Cardiac troponin T (tnnt2a), Danio rerio

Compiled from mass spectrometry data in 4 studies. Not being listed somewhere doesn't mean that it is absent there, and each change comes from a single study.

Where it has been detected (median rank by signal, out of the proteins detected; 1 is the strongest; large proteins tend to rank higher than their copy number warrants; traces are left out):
* ventricle: no. 29 of 5000 (1 study)
* atrium: no. 34 of 5300 (1 study)
* heart: no. 59 of 1200 (1 study)
* heart atrium: no. 72 of 830 (1 study)
* heart ventricle: no. 71 of 440 (1 study)

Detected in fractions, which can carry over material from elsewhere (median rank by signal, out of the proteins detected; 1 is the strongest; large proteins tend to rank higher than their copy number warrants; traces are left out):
* heart ventricle, decellularized extracellular matrix: no. 67 of 360 (1 study)
* heart ventricle, half-decellularized extracellular matrix: no. 97 of 370 (1 study)